MGAL_10B017633 Large subunit ribosomal protein L4e in Mytilus galloprovincialis

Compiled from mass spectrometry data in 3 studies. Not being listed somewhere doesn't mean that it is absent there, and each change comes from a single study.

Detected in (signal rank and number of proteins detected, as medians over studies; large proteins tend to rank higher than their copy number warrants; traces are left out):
gill [#160 of 3600 (1 study)]
oocytes [#200 of 2700 (1 study)]
hemocytes [#150 of 1100 (1 study)]